## pscQ (Translocation protein in type III secretion) in Pseudomonas aeruginosa

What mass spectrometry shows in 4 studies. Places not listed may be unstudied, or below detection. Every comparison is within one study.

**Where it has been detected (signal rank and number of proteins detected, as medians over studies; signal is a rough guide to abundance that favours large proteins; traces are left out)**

* cultured cells [#1700 of 2800 (3 studies, 1000 to 1900)]

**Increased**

* Pseudomonas aeruginosa UCBPP-PA14 cells in MOPS minimal medium | nutrient-replete growth vs 48 h nitrogen starvation | quantified only in Nutrient replete (n=4)

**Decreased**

* Pseudomonas aeruginosa cultured in LB medium to early stationary phase | oxaborole-resistant mutant 5 vs wild type | quantified only in Wild type (n=4)
* Pseudomonas aeruginosa cultured in LB medium to early stationary phase | oxaborole-resistant mutant 7 vs wild type | quantified only in Wild type (n=4)
* Pseudomonas aeruginosa cultured in LB medium to early stationary phase | oxaborole-resistant mutant 11 vs wild type | quantified only in Wild type (n=4)